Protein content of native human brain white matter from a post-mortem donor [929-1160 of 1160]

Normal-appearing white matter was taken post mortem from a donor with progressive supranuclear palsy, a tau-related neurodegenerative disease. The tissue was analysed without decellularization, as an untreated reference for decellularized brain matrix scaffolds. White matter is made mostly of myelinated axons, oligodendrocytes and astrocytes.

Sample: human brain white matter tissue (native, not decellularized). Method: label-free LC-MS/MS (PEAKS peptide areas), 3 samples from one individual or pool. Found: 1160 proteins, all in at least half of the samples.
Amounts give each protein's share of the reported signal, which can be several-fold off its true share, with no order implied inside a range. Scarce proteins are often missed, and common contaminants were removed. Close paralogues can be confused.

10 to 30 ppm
AAMP (Angio-associated migratory cell protein)
ABCD3 (ATP-binding cassette sub-family D member 3)
ABR (Active breakpoint cluster region-related protein)
ACAT2 (Acetyl-CoA acetyltransferase, cytosolic)
ACSL6 (Long-chain-fatty-acid--CoA ligase 6)
ADAM10 (Disintegrin and metalloproteinase domain-containing protein 10)
ADAM22 (Disintegrin and metalloproteinase domain-containing protein 22)
AGL (Glycogen debranching enzyme)
AGRN (Agrin)
AKR1C3 (Aldo-keto reductase family 1 member C3)
AKR7A2 (Aflatoxin B1 aldehyde reductase member 2)
AKT3 (RAC-gamma serine/threonine-protein kinase)
ANKFY1 (Rabankyrin-5)
AP1G1 (AP-1 complex subunit gamma-1)
AP3D1 (AP-3 complex subunit delta-1)
ARFGAP1 (ADP-ribosylation factor GTPase-activating protein 1)
ARL3 (ADP-ribosylation factor-like protein 3)
ARMT1 (Damage-control phosphatase ARMT1)
ASS1 (Argininosuccinate synthase)
ATL3 (Atlastin-3)
ATP5ME (ATP synthase F(0) complex subunit e, mitochondrial)
ATP6V1F (V-type proton ATPase subunit F)
BANF1 (Barrier-to-autointegration factor)
BCAP31 (B-cell receptor-associated protein 31)
BRSK2 (Serine/threonine-protein kinase BRSK2)
C1QC (Complement C1q subcomponent subunit C)
C3 (Complement C3)
CALU (Calumenin)
CAPRIN1 (Caprin-1)
CDC42EP1 (Cdc42 effector protein 1)
CDH13 (Cadherin-13)
CDS2 (Phosphatidate cytidylyltransferase 2)
CLDND1 (Claudin domain-containing protein 1)
CNOT1 (CCR4-NOT transcription complex subunit 1)
CNRIP1 (CB1 cannabinoid receptor-interacting protein 1)
COL4A1 (Collagen alpha-1(IV) chain)
COPB1 (Coatomer subunit beta)
COPB2 (Coatomer subunit beta')
COPS2 (COP9 signalosome complex subunit 2)
COPS4 (COP9 signalosome complex subunit 4)
COPS8 (COP9 signalosome complex subunit 8)
CSNK1A1 (Casein kinase I isoform alpha)
CSNK1A1L (Casein kinase I isoform alpha-like)
CTBP1 (C-terminal-binding protein 1)
DCTN3 (Dynactin subunit 3)
DDR2 (Discoidin domain-containing receptor 2)
DDX17 (Probable ATP-dependent RNA helicase DDX17)
DGLUCY (D-glutamate cyclase, mitochondrial)
DIRAS2 (GTP-binding protein Di-Ras2)
DLG2 (Disks large homolog 2)
DNAH5 (Dynein axonemal heavy chain 5)
DTNA (Dystrobrevin alpha)
DUSP3 (Dual specificity protein phosphatase 3)
DYNC1I2 (Cytoplasmic dynein 1 intermediate chain 2)
ECH1 (Delta(3,5)-Delta(2,4)-dienoyl-CoA isomerase, mitochondrial)
EEF1D (Elongation factor 1-delta)
EFHD1 (EF-hand domain-containing protein D1)
EIF3C (Eukaryotic translation initiation factor 3 subunit C)
EIF3CL (Eukaryotic translation initiation factor 3 subunit C-like protein)
EIF3F (Eukaryotic translation initiation factor 3 subunit F)
EIF4G2 (Eukaryotic translation initiation factor 4 gamma 2)
EMC1 (ER membrane protein complex subunit 1)
EMD (Emerin)
EPHA4 (Ephrin type-A receptor 4)
EPN1 (Epsin-1)
EPN3 (Epsin-3)
EPRS1 (Bifunctional glutamate/proline--tRNA ligase)
ESD (S-formylglutathione hydrolase)
ESYT1 (Extended synaptotagmin-1)
EXOC2 (Exocyst complex component 2)
EXOC4 (Exocyst complex component 4)
FKBP4 (Peptidyl-prolyl cis-trans isomerase FKBP4)
GABRB2 (Gamma-aminobutyric acid receptor subunit beta-2)
GAK (Cyclin-G-associated kinase)
GARS1 (Glycine--tRNA ligase)
GCLC (Glutamate--cysteine ligase catalytic subunit)
GPD2 (Glycerol-3-phosphate dehydrogenase, mitochondrial)
GPRC5B (G-protein coupled receptor family C group 5 member B)
GRIA3 (Glutamate receptor 3)
GSTO1 (Glutathione S-transferase omega-1)
GUCY1B1 (Guanylate cyclase soluble subunit beta-1)
HNRNPA0 (Heterogeneous nuclear ribonucleoprotein A0)
HNRNPF (Heterogeneous nuclear ribonucleoprotein F)
HSD17B4 (Peroxisomal multifunctional enzyme type 2)
HSPA4L (Heat shock 70 kDa protein 4L)
HSPG2 (Basement membrane-specific heparan sulfate proteoglycan core protein)
HUWE1 (E3 ubiquitin-protein ligase HUWE1)
IDH3G (Isocitrate dehydrogenase [NAD] subunit gamma, mitochondrial)
IGHA1 (Immunoglobulin heavy constant alpha 1)
IGHM (Immunoglobulin heavy constant mu)
IQGAP1 (Ras GTPase-activating-like protein IQGAP1)
ITGB1 (Integrin beta-1)
JAK1 (Tyrosine-protein kinase JAK1)
KARS1 (Lysine--tRNA ligase)
KCNA2 (Potassium voltage-gated channel subfamily A member 2)
KCNA3 (Potassium voltage-gated channel subfamily A member 3)
KCNAB2 (Voltage-gated potassium channel subunit beta-2)
KCTD12 (BTB/POZ domain-containing protein KCTD12)
LETM1 (Mitochondrial proton/calcium exchanger protein)
LIN7C (Protein lin-7 homolog C)
LPGAT1 (Acyl-CoA:lysophosphatidylglycerol acyltransferase 1)
LUC7L3 (Luc7-like protein 3)
MACROH2A1 (Core histone macro-H2A.1)
MAP1S (Microtubule-associated protein 1S)
MBOAT7 (Membrane-bound acylglycerophosphatidylinositol O-acyltransferase MBOAT7)
MLC1 (Membrane protein MLC1)
MMS19 (MMS19 nucleotide excision repair protein homolog)
MOSPD2 (Motile sperm domain-containing protein 2)
MRAS (Ras-related protein M-Ras)
MRI1 (Methylthioribose-1-phosphate isomerase)
MT-ND4 (NADH-ubiquinone oxidoreductase chain 4)
MTMR2 (Phosphatidylinositol-3,5-bisphosphate 3-phosphatase MTMR2)
MYADM (Myeloid-associated differentiation marker)
MYH14 (Myosin-14)
NAMPT (Nicotinamide phosphoribosyltransferase)
NCKAP1 (Nck-associated protein 1)
NDUFB10 (NADH dehydrogenase [ubiquinone] 1 beta subcomplex subunit 10)
NEBL (Nebulette)
NHERF1 (Na(+)/H(+) exchange regulatory cofactor NHE-RF1)
NUDC (Nuclear migration protein nudC)
NUDT4 (Diphosphoinositol polyphosphate phosphohydrolase 2)
PCLO (Protein piccolo)
PCMT1 (Protein-L-isoaspartate(D-aspartate) O-methyltransferase)
PCYOX1 (Prenylcysteine oxidase 1)
PDIA6 (Protein disulfide-isomerase A6)
PGD (6-phosphogluconate dehydrogenase, decarboxylating)
PIP5K1C (Phosphatidylinositol 4-phosphate 5-kinase type-1 gamma)
PON2 (Serum paraoxonase/arylesterase 2)
PPFIA3 (Liprin-alpha-3)
PPP2R5D (Serine/threonine-protein phosphatase 2A 56 kDa regulatory subunit delta isoform)
PPP2R5E (Serine/threonine-protein phosphatase 2A 56 kDa regulatory subunit epsilon isoform)
PRKCSH (Glucosidase 2 subunit beta)
PRMT1 (Protein arginine N-methyltransferase 1)
PRRT2 (Proline-rich transmembrane protein 2)
PSMC3 (26S proteasome regulatory subunit 6A)
PSMD2 (26S proteasome non-ATPase regulatory subunit 2)
PSMD3 (26S proteasome non-ATPase regulatory subunit 3)
PSMD8 (26S proteasome non-ATPase regulatory subunit 8)
PTK2B (Protein-tyrosine kinase 2-beta)
RAB27B (Ras-related protein Rab-27B)
RACK1 (Small ribosomal subunit protein RACK1)
RCN2 (Reticulocalbin-2)
RELCH (RAB11-binding protein RELCH)
ROCK2 (Rho-associated protein kinase 2)
RPL18A (Large ribosomal subunit protein eL20)
RPL8 (Large ribosomal subunit protein uL2)
RPS3A (Small ribosomal subunit protein eS1)
RPS6 (Small ribosomal subunit protein eS6)
RPS8 (Small ribosomal subunit protein eS8)
S100A13 (Protein S100-A13)
SAMHD1 (Deoxynucleoside triphosphate triphosphohydrolase SAMHD1)
SEC22B (Vesicle-trafficking protein SEC22b)
SH3GL3 (Endophilin-A3)
SLC44A1 (Choline transporter-like protein 1)
SQSTM1 (Sequestosome-1)
SSB (Lupus La protein)
SSBP1 (Single-stranded DNA-binding protein, mitochondrial)
STIP1 (Stress-induced-phosphoprotein 1)
STK39 (STE20/SPS1-related proline-alanine-rich protein kinase)
STX18 (Syntaxin-18)
SYNE1 (Nesprin-1)
TALDO1 (Transaldolase)
THY1 (Thy-1 membrane glycoprotein)
TJP1 (Tight junction protein 1)
TJP2 (Tight junction protein 2)
TLN1 (Talin-1)
TRIO (Triple functional domain protein)
TSC1 (Hamartin)
TSPAN15 (Tetraspanin-15)
UBR4 (E3 ubiquitin-protein ligase UBR4)
UCHL3 (Ubiquitin carboxyl-terminal hydrolase isozyme L3)
USP24 (Ubiquitin carboxyl-terminal hydrolase 24)
USP25 (Ubiquitin carboxyl-terminal hydrolase 25)
VPS29 (Vacuolar protein sorting-associated protein 29)
YARS1 (Tyrosine--tRNA ligase, cytoplasmic)

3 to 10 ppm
ACAD9 (Complex I assembly factor ACAD9, mitochondrial)
ARHGEF2 (Rho guanine nucleotide exchange factor 2)
BSN (Protein bassoon)
C1QB (Complement C1q subcomponent subunit B)
CLIP2 (CAP-Gly domain-containing linker protein 2)
CPT2 (Carnitine O-palmitoyltransferase 2, mitochondrial)
CSDE1 (Cold shock domain-containing protein E1)
CSNK2A1 (Casein kinase II subunit alpha)
CTTN (Src substrate cortactin)
DKK3 (Dickkopf-related protein 3)
EEF1E1 (Eukaryotic translation elongation factor 1 epsilon-1)
EIF3A (Eukaryotic translation initiation factor 3 subunit A)
FABP5 (Fatty acid-binding protein 5)
FAM98B (Protein FAM98B)
FH (Fumarate hydratase, mitochondrial)
FN1 (Fibronectin)
GDAP1 (Ganglioside-induced differentiation-associated protein 1)
GIT1 (ARF GTPase-activating protein GIT1)
HIP1 (Huntingtin-interacting protein 1)
HNRNPR (Heterogeneous nuclear ribonucleoprotein R)
HNRNPUL2 (Heterogeneous nuclear ribonucleoprotein U-like protein 2)
ILF2 (Interleukin enhancer-binding factor 2)
IMPDH2 (Inosine-5'-monophosphate dehydrogenase 2)
KIF3B (Kinesin-like protein KIF3B)
LCMT1 (Leucine carboxyl methyltransferase 1)
MCCC1 (Methylcrotonoyl-CoA carboxylase subunit alpha, mitochondrial)
MYL3 (Myosin light chain 3)
MYO1C (Unconventional myosin-Ic)
NCKIPSD (NCK-interacting protein with SH3 domain)
NUDT10 (Diphosphoinositol polyphosphate phosphohydrolase 3-alpha)
NUDT4B (Diphosphoinositol polyphosphate phosphohydrolase NUDT4B)
PA2G4 (Proliferation-associated protein 2G4)
PDXP (Chronophin)
PEX5L (PEX5-related protein)
PIEZO1 (Piezo-type mechanosensitive ion channel component 1)
PPIL1 (Peptidyl-prolyl cis-trans isomerase-like 1)
PPP1CA (Serine/threonine-protein phosphatase PP1-alpha catalytic subunit)
PPP1CB (Serine/threonine-protein phosphatase PP1-beta catalytic subunit)
RAB27A (Ras-related protein Rab-27A)
RAP1GAP (Rap1 GTPase-activating protein 1)
RHOT1 (Mitochondrial Rho GTPase 1)
RPL35A (Large ribosomal subunit protein eL33)
RPS13 (Small ribosomal subunit protein uS15)
RPS19 (Small ribosomal subunit protein eS19)
RTCA (RNA 3'-terminal phosphate cyclase)
RTCB (RNA-splicing ligase RtcB homolog)
SH3GLB1 (Endophilin-B1)
STXBP6 (Syntaxin-binding protein 6)
TGM2 (Protein-glutamine gamma-glutamyltransferase 2)
UGP2 (UTP--glucose-1-phosphate uridylyltransferase)
USO1 (General vesicular transport factor p115)
UTRN (Utrophin)

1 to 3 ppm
DDRGK1 (DDRGK domain-containing protein 1)
ECPAS (Proteasome adapter and scaffold protein ECM29)
NF1 (Neurofibromin)
RPSA (Small ribosomal subunit protein uS2)
UBQLN2 (Ubiquilin-2)